Mthfd2, Bifunctional methylenetetrahydrofolate dehydrogenase/cyclohydrolase, mitochondrial in Mus musculus

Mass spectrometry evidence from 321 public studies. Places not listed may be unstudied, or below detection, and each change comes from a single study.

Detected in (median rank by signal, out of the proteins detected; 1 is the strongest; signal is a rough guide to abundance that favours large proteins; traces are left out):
* Neuro-2a cells: rank 290 of 5200 (4 studies, 180 to 540)
* B16-F10 cells: rank 400 of 7400 (1 study)
* cancer-associated fibroblasts: rank 390 of 5500 (1 study)
* E0771 cells: rank 440 of 6000 (1 study)
* BMA3.1A7 cells: rank 530 of 5500 (1 study)
* J774A.1 cells: rank 600 of 5900 (1 study)
* KPK cells: rank 490 of 3700 (1 study)
* hematopoietic progenitor cells: rank 700 of 6600 (1 study)
* LM3 cells: rank 660 of 5800 (1 study)
* NSC-34 cells: rank 770 of 6300 (1 study)
* pre-B cells: rank 550 of 3100 (1 study)
* MIN6 cells: rank 780 of 5600 (2 studies, 600 to 970)
* Ba/F3 cells: rank 750 of 4900 (3 studies, 580 to 1200)
* Pfa1 cells: rank 690 of 4100 (1 study)
* pancreatic cancer cells: rank 930 of 7100 (1 study)
* KP-1 cells: rank 680 of 3600 (1 study)
* CD8+ T cells: rank 920 of 6500 (14 studies, middle half 680 to 1300)
* CLU177 cells: rank 770 of 4100 (1 study)
* kidney medullary cells: rank 780 of 4200 (1 study)
* RAW264.7 cells: rank 870 of 5100 (4 studies, 730 to 1500)
* iKras PDAC cells: rank 900 of 5100 (1 study)
* mIMCD-3 cells: rank 900 of 5100 (2 studies, 880 to 920)
* lymph node T cells: rank 1100 of 7000 (1 study)
* LLC cells: rank 1000 of 5500 (1 study)
* IMG microglial cells: rank 1200 of 7700 (2 studies, 1200 to 1300)
* MutuDC cells: rank 1100 of 6400 (1 study)
* T cells: rank 1100 of 6100 (3 studies, 790 to 3100)
* activated T cells: rank 680 of 2300 (1 study)
* pancreas: rank 1200 of 7000 (3 studies, 1100 to 1400)
* fibroblasts: rank 1100 of 6400 (2 studies, 840 to 1500)
* osteoclasts: rank 850 of 3400 (1 study)
* Pfa1 embryonic fibroblasts: rank 640 of 1900 (1 study)
* MEF cells: rank 1100 of 5100 (1 study)
* B16 cells: rank 1100 of 5600 (1 study)
* Th17 cells: rank 1000 of 4600 (2 studies, 660 to 1400)
* N9 microglia: rank 1200 of 6300 (1 study)
* NIH-3T3 cells: rank 1000 of 4600 (8 studies, middle half 840 to 1500)
* embryonic stem cells: rank 1100 of 5000 (25 studies, middle half 650 to 1600)
* pluripotent stem cells: rank 1300 of 7000 (1 study)
* BV-2 cells: rank 1200 of 6100 (4 studies, 610 to 1600)
* activated splenocytes: rank 1100 of 5000 (1 study)
* T-cell blasts: rank 1000 of 4100 (1 study)
* Paneth cells (Mus musculus with Salmonella enterica): rank 1100 of 4600 (1 study)
* sperm: rank 1000 of 4200 (3 studies, 1000 to 1800)
* small cell lung cancer cells: rank 1200 of 5700 (1 study)
* Paneth cells: rank 1100 of 4600 (1 study)
* 3T3-L1 adipocytes: rank 880 of 3000 (1 study)
* CGR8 cells: rank 1300 of 6000 (1 study)
* lymph node fibroblastic reticular cells: rank 860 of 2800 (1 study)
* GT1-7 cells: rank 1000 of 3700 (1 study)
* immortalized macrophages: rank 970 of 3400 (2 studies, 870 to 1100)
* cytotoxic T cells: rank 1400 of 6600 (5 studies, 800 to 1400)
* hepatoma cells: rank 1600 of 8600 (1 study)
* lung adenocarcinoma cells: rank 1300 of 5500 (1 study)
* spinal cord neural stem cells: rank 1300 of 5400 (1 study)
* late 2-cell embryo: rank 1300 of 5200 (2 studies, 990 to 1500)
* CT26 cells: rank 810 of 2100 (1 study)
* retinal progenitor cells: rank 1200 of 4700 (1 study)
* late 1-cell embryo: rank 1300 of 5200 (2 studies, 1100 to 1500)
* primary myoblasts: rank 1300 of 5000 (2 studies, 510 to 2100)
* neuroblastoma tumor: rank 1700 of 8200 (2 studies, 730 to 2600)
* Y1 cells: rank 1100 of 3400 (1 study)
* pancreatic cancer organoids: rank 1400 of 5100 (1 study)
* immortalized bone marrow-derived macrophages: rank 1300 of 4400 (5 studies, 790 to 1900)
* bone marrow-derived dendritic cells: rank 1100 of 3200 (1 study)
* AML12 cells: rank 1500 of 5600 (2 studies)
* embryonic fibroblasts: rank 1400 of 5000 (25 studies, middle half 1100 to 1700)
* RAW264.7 cells (Mus musculus with Streptococcus suis): rank 1100 of 2800 (1 study)
* reticulocytes: rank 920 of 2000 (1 study)
* C2C12 myotubes: rank 1500 of 5300 (2 studies, 910 to 2100)
* blood progenitor cells: rank 1900 of 8300 (1 study)
* Hoxb8-derived macrophages: rank 1500 of 5100 (2 studies, 1200 to 1700)
* MII oocytes: rank 1600 of 5200 (2 studies, 1200 to 1900)
* Hepa 1-6 cells: rank 1700 of 6100 (2 studies, 1500 to 1900)
* renal proximal tubule cells: rank 980 of 2000 (1 study)
* gastruloids: rank 1500 of 5000 (1 study)
* lung fibroblasts: rank 1800 of 7100 (1 study)
* spinal cord stem cell cultures: rank 1900 of 7700 (1 study)
* intestinal organoids: rank 1600 of 5300 (2 studies)
* muscle satellite cells: rank 1200 of 2700 (1 study)
* Th2 cells: rank 2000 of 7200 (2 studies, 1700 to 2200)
* CD4+ T cells: rank 1900 of 6600 (8 studies, middle half 1500 to 2400)
* MH22a cells: rank 1900 of 6300 (1 study)
* spermatogonia: rank 1800 of 5900 (2 studies, 1100 to 2600)
* 4-cell embryo: rank 1500 of 3600 (2 studies, 1300 to 1600)
* muscle stem cells: rank 2000 of 6900 (1 study)
* 1-cell embryo: rank 1200 of 2500 (1 study)
* C2C12 myoblasts: rank 1000 of 1700 (1 study)
* embryo: rank 1800 of 5400 (2 studies, 1400 to 2200)
* NCU10K cells: rank 1500 of 3600 (1 study)
* 2-cell embryo: rank 1200 of 2200 (1 study)
* MPC3 cells: rank 1300 of 2500 (1 study)
* reprogrammed hepatocytes: rank 1600 of 3800 (1 study)
* activated B cells: rank 2200 of 7800 (2 studies, 1200 to 3300)
* oocytes and preimplantation embryos: rank 1300 of 2600 (1 study)
* pancreatic islets: rank 2000 of 5900 (5 studies, 1100 to 2600)
* pericytes: rank 1900 of 5000 (1 study)
* activated CD4+ T cells: rank 1800 of 4600 (2 studies)
* bone marrow-derived macrophages: rank 2000 of 5600 (10 studies, middle half 1900 to 2700)
* bone marrow inflammatory monocytes: rank 2200 of 6700 (1 study)
* TtT/GF cells: rank 1200 of 2000 (1 study)
* ML-1 cells: rank 2300 of 7000 (1 study)
* hepatocytes: rank 2400 of 7100 (2 studies, 1300 to 3400)
* Hoxb8 progenitor cells: rank 2000 of 4800 (1 study)
* somites: rank 2500 of 7500 (1 study)
* macrophages: rank 2200 of 5500 (2 studies, 1200 to 3100)
* RIL-175 cells: rank 1300 of 1900 (1 study)
* γδT17 cells: rank 2300 of 6100 (1 study)
* C2C12 cells: rank 2300 of 6100 (2 studies, 1900 to 2700)
* neural stem cells: rank 1900 of 4000 (3 studies, 1500 to 4900)
* posterior presomitic mesoderm: rank 2600 of 7400 (1 study)
* cortical neurons: rank 2500 of 6500 (4 studies, 2400 to 3100)
* anterior presomitic mesoderm: rank 2700 of 7500 (1 study)
* head: rank 2400 of 5800 (1 study)
* skin fibroblasts: rank 2300 of 5400 (1 study)
* lung tumor: rank 2300 of 5000 (2 studies, 2200 to 2500)
* natural killer cells: rank 2300 of 4600 (2 studies, 1900 to 2700)
* bone marrow monocytes: rank 2200 of 4100 (1 study)
* thymus: rank 3100 of 7900 (2 studies, 2700 to 3400)
* AML cells: rank 2600 of 5600 (1 study)
* colon epithelium (Mus musculus with Citrobacter rodentium): rank 2800 of 6300 (1 study)
* alveolar macrophages: rank 2200 of 4000 (1 study)
* full-grown oocytes: rank 2300 of 4200 (1 study)
* fetal liver HSPCs: rank 2200 of 3800 (1 study)
* spermatocytes: rank 3000 of 7000 (1 study)
* colon: rank 3400 of 8700 (2 studies, 3000 to 3900)
* preosteoclasts: rank 2800 of 5600 (1 study)
* spleen: rank 3200 of 7500 (9 studies, middle half 2900 to 3900)
* Hoxb8-derived neutrophils: rank 2500 of 3900 (1 study)
* oocytes: rank 2300 of 3600 (3 studies, 1100 to 2400)
* B cells: rank 3500 of 7500 (1 study)
* intestinal crypts: rank 2600 of 4100 (1 study)
* microglia: rank 3100 of 5800 (4 studies, 1600 to 5400)
* blastocyst: rank 2800 of 4400 (3 studies, 2300 to 4100)
* testis: rank 3600 of 7200 (5 studies, 1700 to 4800)
* mini-oocytes: rank 3300 of 6000 (1 study)
* astrocytes: rank 3100 of 5500 (1 study)
* pancreatic epithelial cells: rank 3100 of 5400 (1 study)
* bone marrow: rank 3800 of 7600 (2 studies, 3500 to 4000)
* bone marrow pro/pre-B cells: rank 2800 of 4200 (1 study)
* tenocytes: rank 3500 of 6200 (1 study)
* cortical astrocytes: rank 3600 of 6500 (1 study)
* liver sinusoidal endothelial cells: rank 3700 of 6500 (1 study)
* colon epithelial cells: rank 3800 of 6800 (3 studies, 1700 to 4100)
* cultured microglia: rank 3900 of 7000 (1 study)
* hippocampus: rank 3900 of 6800 (1 study)
* mast cells: rank 3900 of 6600 (1 study)
* spinal cord macrophages: rank 4600 of 8400 (1 study)
* cortex: rank 4300 of 6700 (1 study)
* gonadal white adipocytes: rank 4700 of 7600 (1 study)
* primary neurons: rank 5200 of 9200 (1 study)
* dorsal root ganglion: rank 5100 of 8800 (2 studies, 4400 to 5800)
* embryo head: rank 4700 of 7400 (1 study)
* kidney: rank 4500 of 6700 (2 studies, 4400 to 4700)
* brown adipose tissue: rank 5300 of 7900 (1 study)
* stomach: rank 5300 of 7700 (1 study)

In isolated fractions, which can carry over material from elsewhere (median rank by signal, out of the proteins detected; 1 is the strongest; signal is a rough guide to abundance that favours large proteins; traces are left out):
* hepatic stellate cells, membranes: rank 450 of 3900 (1 study)
* Neuro-2a cells, soluble fraction: rank 270 of 1300 (1 study)
* GT1-7 cells, mitochondria: rank 470 of 3400 (1 study)
* mesothelial cells, membranes: rank 800 of 6000 (1 study)
* embryonic stem cells, nuclear extract: rank 700 of 3800 (1 study)
* brown adipocytes, mitochondria: rank 750 of 3200 (1 study)
* embryonic stem cells, nucleus: rank 1000 of 5400 (2 studies, 910 to 1200)
* small intestinal epithelial cells, membranes: rank 1100 of 6400 (1 study)
* GT1-7 cells, light organelle pellet: rank 920 of 3500 (1 study)
* embryonic fibroblasts, membranes: rank 1100 of 3700 (1 study)
* bone marrow, membranes: rank 1700 of 8500 (1 study)
* brain endothelial cells, extracellular vesicles: rank 1400 of 4900 (1 study)
* C2C12 cells, cytoplasm: rank 1800 of 6900 (1 study)

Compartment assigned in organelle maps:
* mitochondrion: E14TG2a cells, RAW264.7 cells

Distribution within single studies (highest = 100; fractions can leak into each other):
* late 1-cell embryo 100, late 2-cell embryo 98, 4-cell embryo 91, MII oocytes 76, down to blastocyst 23
* BV-2 cells 100, cultured microglia 15, microglia 1
* fractions of 4T1 cells: motile vesicles 100, blebbisomes 92, 2800 g pellet 6, large extracellular vesicles 3, down to small extracellular vesicles 1

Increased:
* LPS + IL-4 stimulation vs naive — primary B cells from mouse lymph nodes, activated in culture — quantified only in LPS + IL-4 (n=3)
* MYCi361 vs untreated, both activated — primary B cells from mouse lymph nodes — 1.7x (n=3)
* activated vs naive — primary B cells from mouse lymph nodes — quantified only in Activated control (n=3)
* LPS and IL-4 (24 h) vs naive — CD19+ B cells sorted from lymph nodes of adult C57BL/6 mice — 39x (n=3)
* TLR9 ligand added vs none, in wild-type B cells stimulated with anti-IgM and anti-CD40 — splenic CD23+ B cells from mice, purified and stimulated in vitro — 2.2x (n=4)
* TLR9 ligand added vs none, in Rock1 knockout B cells stimulated with anti-IgM and anti-CD40 — splenic CD23+ B cells from mice, purified and stimulated in vitro — 2.2x (n=4)
* anti-CD40 (40 h) vs naive — B cells purified from lymph nodes of adult C57BL/6 mice — 11x (n=3)
* anti-CD40 + IL-4 (40 h) vs naive — B cells purified from lymph nodes of adult C57BL/6 mice — 31x (n=3)
* anti-IgM (40 h) vs naive — B cells purified from lymph nodes of adult C57BL/6 mice — 44x (n=3)
* anti-IgM + anti-CD40 (40 h) vs naive — B cells purified from lymph nodes of adult C57BL/6 mice — 63x (n=3); this study has 2 more such comparisons
* GATA-2 -77 enhancer mutant vs wild type — FACS-sorted blood progenitor cells from mice — 1.6x (n=3)
* Candida albicans infection (5 days) vs PBS injection — flow-sorted bone marrow neutrophils of adult mice — 3x (n=3)
* CD3/CD28 activation for 48 h vs non-stimulated, empty vector — primary CD4+ T cells from mice transduced with an empty vector — 1.7x (n=4)
* CD3/CD28 stimulation for 48 h vs not stimulated, Foxk1 knockout — CD8+ T cells from wild-type mice — 5.7x (n=4)
* wild-type C. rodentium-attached cells (6 dpi) vs uninfected — EpCAM+ colonic epithelial cells sorted from distal colon of C57BL/6 mice — 2x (n=3)
* CRM12 C. rodentium-attached cells (6 dpi) vs uninfected — EpCAM+ colonic epithelial cells sorted from distal colon of C57BL/6 mice — 2.2x (n=3)
* CYLD-deficient vs wild-type, day 4 of reprogramming — mouse embryonic fibroblasts and early iPSC colonies during reprogramming with Yamanaka factors — 1.7x (n=3)
* day 3 vs day 0 of reprogramming, wild-type — mouse embryonic fibroblasts and early iPSC colonies during reprogramming with Yamanaka factors — 1.9x (n=3)
* day 3 vs day 0 of reprogramming, CYLD-deficient — mouse embryonic fibroblasts and early iPSC colonies during reprogramming with Yamanaka factors — 2.1x (n=3)
* Clpp knockout plus Lonp1 knockdown vs control — immortalized mouse embryonic fibroblasts — 1.9x (n=3)
* 48 h of epiblast-like cell induction vs untreated — mouse embryonic stem cells (E14TG2a) differentiated towards epiblast-like cells — 1.6x (n=4)
* 72 h of epiblast-like cell induction vs untreated — mouse embryonic stem cells (E14TG2a) differentiated towards epiblast-like cells — 2.3x (n=4)
* epiblast-like stem cells (72 h) vs 2iL ground state — mouse E14Tg2a embryonic stem cells — 2.9x (n=3)
* 2iL to serum/LIF for 1 day vs 2iL — mouse E14Tg2a embryonic stem cells — 1.9x (n=3)
* 2iL to serum/LIF for 3 days vs 2iL — mouse E14Tg2a embryonic stem cells — 2.3x (n=3)
* 2iL to serum/LIF for 7 days vs 2iL — mouse E14Tg2a embryonic stem cells — 3.1x (n=3)
* wild-type LSD1 rescue vs Lsd1 knockout — mouse CCE embryonic stem cells — 1.5x (n=4)
* Ctu1 knockout vs control, both with 50 nM rapamycin — mouse EPP2 pancreatic cancer cells with doxycycline-induced Cas9 — 1.7x (n=5)
* Elp3 knockout vs control, both with 50 nM rapamycin — mouse EPP2 pancreatic cancer cells with doxycycline-induced Cas9 — 1.6x (n=5)
* muscle-specific Taz knockout vs wild type, both on high-fat control diet — gastrocnemius muscle of adult male mice — quantified only in KO high-fat (n=5)
* COX10 knockout vs wild type — gastrocnemius muscle of adult male mice — 15x (n=3)
* nephrin immunization vs PBS control — isolated glomeruli from kidneys of mice — 5.1x (n=6)
* Clpp knockout vs wild type — heart mitochondria isolated from 17-week-old mice — 1.9x (n=3)
* Ssbp1 knockout vs control — ultrapure mitochondria isolated from hearts of 11-week-old mice — 26x (n=5)
* Ssbp1 knockout vs control — ultrapure mitochondria isolated from hearts of 17-week-old mice — 22x (n=5)
* heterozygous Chchd10 mutant knock-in vs wild type — heart tissue of mice — 5.9x (n=4)
* cardiac-specific Cox10 knockout vs wild type — heart of young mice — 8.5x (n=5)
* Polrmt knockout vs control — Percoll-purified mitochondria from hearts of mice — quantified only in Polrmt KO (n=9)
* Tfam knockout vs control — Percoll-purified mitochondria from hearts of mice — quantified only in Tfam KO (n=2)
* Mterf4 knockout vs control — Percoll-purified mitochondria from hearts of mice — quantified only in Mterf4 KO (n=4)
* Lrpprc knockout vs control — Percoll-purified mitochondria from hearts of mice — quantified only in Lrpprc KO (n=3); this study has 2 more such comparisons
* Barth syndrome model vs wild type, both given solvent — heart tissue of mice — 28x (n=3)
* Taz knockout vs wild type, both on regular chow — heart of mice fed regular chow or nicotinamide riboside chow — quantified only in Taz KO control (n=6)
* 6-AN/Cys@ZIF-8 (24 h) vs untreated — mouse Hepa1-6 hepatoma cells — 1.5x (n=4)
* hypoxia (10% O2) 48 h vs normoxia — mouse HL-1 cardiomyocyte cells — 4.9x (n=3)
* LPS (24 h) vs untreated, in wild type cells — immortalized adult-derived mouse microglial (IMG) cells — 1.8x (n=3)
* LPS (24 h) vs untreated, in Kdm5b knockout cells — immortalized adult-derived mouse microglial (IMG) cells — 1.9x (n=3)
* LPS (24 h) vs untreated — immortalized mouse macrophages (wild type) — 1.7x (n=3)
* LPS (24 h) vs untreated, in MARCKS knockout cells — immortalized mouse macrophages with CRISPR MARCKS knockout — 1.6x (n=3)
* Stard7 intestinal epithelial knockout vs Stard7 floxed control, in Apc+/Min mice — intestinal crypts from 100-day-old Apc+/Min mice — 3.5x (n=5)
* Stard7 intestinal epithelial knockout vs Stard7 floxed control, in Apc wild-type mice — intestinal crypts from adult Apc wild-type mice — 3.7x (n=5)
* Slc33a1 knockout with empty vector vs Slc33a1 cDNA add-back — Slc33a1 knockout KPK mouse lung cancer cells — 2x (n=3)
* liver-specific Lonp1 knockout vs wild type — liver of mice — quantified only in Lonp1 knockout (n=3)
* Ndufs4 knockout vs non-targeting control — allograft tumors of mouse melanoma cells grown in C57BL/6 mice — 1.7x (n=4)
* 24 h activation with anti-CD3/CD28 vs resting, young mice — naive CD4+ T cells purified from spleens of mice — 36x (n=3)
* Mettl9 knockout vs wild type — neural stem cells differentiated in culture from mouse E14 embryonic stem cells — 1.7x (n=3)
* postnatal day 5 vs day 2 — oocytes isolated from mouse ovaries — 3.6x (n=6)
* IFN-γ activation vs resting — phagosomes isolated from RAW264.7 mouse macrophages — 2.2x (n=3)
* Pkp2 conditional knockout vs control — right ventricle of mice — 1.6x (n=5)
* NHWD870 (4 mg/kg, 3 weeks) vs untreated — testis of six-week-old male C57 mice — 1.4x (n=3)

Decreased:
* trametinib plus nintedanib (3 days) vs untreated — secreted proteins in concentrated culture supernatant of mouse 9091 pancreatic cancer cells — quantified only in 9091 control (n=3)
* trametinib plus nintedanib (7 days) vs untreated — secreted proteins in concentrated culture supernatant of mouse 9091 pancreatic cancer cells — quantified only in 9091 control (n=3)
* rapamycin vs no rapamycin, both with anti-IgM + anti-CD40 + IL-4 — primary B cells from mouse lymph nodes, activated in culture — 3.3x (n=3)
* mTOR inhibitor (2 days) vs normal E4.5 — single pre-implantation mouse embryos — 3.8x (n=5)
* mTOR inhibitor (5 days) vs normal E4.5 — single pre-implantation mouse embryos — 3.4x (n=4)
* LPS plus dexamethasone vs LPS alone (24 h) — bone marrow-derived macrophages differentiated in vitro with M-CSF from C57BL/6J mice — 1.9x (n=4)
* Zbed6 knockout vs wild type — C2C12 mouse myoblast cells — 2.4x
* FOXK1 overexpression vs empty vector, both activated with CD3/CD28 for 48 h — primary CD4+ T cells from mice transduced with a Foxk1 vector vs primary CD4+ T cells from mice transduced with an empty vector — 1.5x (n=4)
* C. rodentium-attached vs non-attached cells, wild-type infection at 6 dpi — EpCAM+ colonic epithelial cells sorted from distal colon of C57BL/6 mice — 2.6x (n=3)
* C. rodentium-attached vs non-attached cells, CRM12 infection at 6 dpi — EpCAM+ colonic epithelial cells sorted from distal colon of C57BL/6 mice — 2x (n=3)
* Usp30 knockout vs wild type, IL-2 maintained — in vitro activated cytotoxic T lymphocytes from mouse, maintained in IL-2 — 2.5x (n=4)
* Usp30 knockout vs wild type, both restimulated with anti-CD3 for 4.5 h — in vitro activated cytotoxic T lymphocytes from mouse, maintained in IL-2 — 2.3x (n=4)
* Usp30 knockout vs wild type, both restimulated with anti-CD3 for 4.5 h plus cycloheximide — in vitro activated cytotoxic T lymphocytes from mouse, maintained in IL-2 — 2.2x (n=4)
* oxaliplatin (50 uM, 48 h) vs vehicle — cultured dorsal root ganglion explants of adult wild-type mice — 2x (n=4)
* oxaliplatin (25 uM, 48 h) vs vehicle — cultured dorsal root ganglion explants of adult wild-type mice — 1.5x (n=4)
* Lsd1 knockout vs wild type — mouse CCE embryonic stem cells — 1.5x (n=4)
* 50 nM rapamycin (40 h) vs DMSO in control cells — mouse EPP2 pancreatic cancer cells with doxycycline-induced Cas9 — 1.7x (n=5)
* 120 h vs 0 h — mouse embryonic stem cell-derived gastruloids — 2.1x (n=3)
* 96 h vs 0 h — mouse embryonic stem cell-derived gastruloids — 1.5x (n=3)
* Oma1 knockout vs wild-type Oma1, both with cardiac Cox10 knockout — heart of young mice — 1.8x (n=5)
* Pam3CSK4 priming then transfected lipid IVa vs untreated — immortalized bone-marrow-derived macrophages from mice — 1.7x (n=3)
* differentiated enterocyte-like state (Wnt inhibition with IWP-2) vs crypt-like state (Wnt stimulation with CHIR99021) — mini-gut organoids grown from mouse Lgr5+ intestinal stem cells in Matrigel — 3.6x (n=3)
* differentiated (Wnt inhibition, IWP-2) vs crypt-like (Wnt stimulation, CHIR99021) — mini-gut organoids grown in Matrigel from mouse Lgr5+ intestinal stem cells — 3.8x (n=3)
* 450 mOsm/l medium vs 350 mOsm/l control, both at 37 °C — quiescent primary lung fibroblasts from mice, grown to confluence in culture — 2.9x (n=2)
* IgE and IL-33 vs untreated — cultured primary mouse mast cells — 2.7x (n=4)
* GCN2iB vs DMSO, in normal arginine medium — mouse MBEC4 brain microvascular endothelial cells — 1.9x (n=3)
* GCN2iB vs DMSO, in low arginine medium — mouse MBEC4 brain microvascular endothelial cells — 1.8x (n=3)
* tirapazamine-resistant subline (kept in 5 µM tirapazamine) vs parental line — mouse MH22a hepatoma cells — 1.4x (n=3)
* 4F mini-oocytes (day 21) vs in vivo fully grown oocytes — oocyte-like cells (mini-oocytes) induced in culture from mouse embryonic stem cells vs fully grown oocytes collected from ovaries of mice — 1.7x (n=3)
* 8F mini-oocytes (day 21) vs in vivo fully grown oocytes — oocyte-like cells (mini-oocytes) induced in culture from mouse embryonic stem cells vs fully grown oocytes collected from ovaries of mice — 1.8x (n=3)
* monocytic MDSC vs TAM — purified monocytic myeloid-derived suppressor cells differentiated ex vivo from bone marrow of C57BL/6 mice vs ex vivo differentiated bone marrow-derived myeloid cells of C57BL/6 mice cultured in B16F0-MCSF conditioned medium — 3.1x (n=3)
* valinomycin vs vehicle — mouse NIH-3T3 fibroblasts — 2x (n=3)
* cycloheximide vs control — mouse NIH/3T3 fibroblasts — quantified only in Control (n=4)
* cerulein-induced acute pancreatitis vs sham — pancreas of mice — 1.6x (n=6)
* beta-cell Vps41 knockout vs floxed control — pancreatic islets of female mice — 1.6x (n=3)
* beta-cell Atg7 knockout vs littermate control — islets of Langerhans from young adult mice — 1.4x (n=3)
* zygotene vs leptotene spermatocytes — sorted male germ cells from mouse testis — 2.2x (n=3)
* early pachytene vs zygotene spermatocytes — sorted male germ cells from mouse testis — 2.8x (n=3)
* 4 weeks vs 1 week of age — spleen of C57BL/6J mice — 2x (n=10)
* 8 weeks vs 4 weeks of age — spleen of C57BL/6J mice — 1.6x (n=10)

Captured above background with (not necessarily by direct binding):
* Twinkle-APEX2 vs empty vector — APEX2 proximity-labelling streptavidin pull-downs from mouse C2C12 myoblasts — quantified only in Twinkle-APEX2 (n=3)
* Twinkle-K320E-APEX2 vs empty vector — APEX2 proximity-labelling streptavidin pull-downs from mouse C2C12 myoblasts — quantified only in K320E-APEX2 (n=3)
* ATG7(2) pull-down vs empty vector pull-down — anti-FLAG pull-downs from Atg7 knockout mouse embryonic fibroblasts — 2.5x (n=3)
* cilia-targeted BioID2 vs BioID2 alone, both wild type — streptavidin pull-downs from biotin-labelled mouse IMCD3 cells — 2.7x (n=6, technical repeats)
* HA-FLAG-CCNF pull-down vs HA-FLAG-TBC1D7 pull-down — anti-HA pull-downs from mouse N2a cells stably expressing HA-FLAG-tagged proteins — 3.5x (n=3)
* SSBP1 antibody vs PABPC1 antibody — antibody-guided proximity-labeling pull-downs from mouse RAW264.7 macrophage cells — 3.8x (n=3)

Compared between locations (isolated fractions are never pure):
* MoVes vs small EVs — extracellular vesicles from mouse 4T1 breast cancer cells — 120x higher (n=3)
* MoVes vs large EVs — extracellular vesicles from mouse 4T1 breast cancer cells — 30x higher (n=3)
* dorsal spinal cord vs dorsal root ganglia — Mus musculus — quantified only in DRG (n=6)
* cranial vs spinal motor neurons, both untreated at 0 h — Mus musculus — 3.7x higher (n=2)
* pDC vs cDC1 — Mus musculus — 6.5x lower (n=4)
* pDC vs cDC2 — Mus musculus — 3x lower (n=4)
* TIS vs parental cell lysate — Mus musculus T-cell blasts — 62x lower (n=3)
* TIS vs parental cell lysate — Mus musculus T-cell blasts — quantified only in CD8 T cells (n=3)
* exosomes vs parental cell lysate — Mus musculus T-cell blasts — quantified only in CD8 T cells (n=3)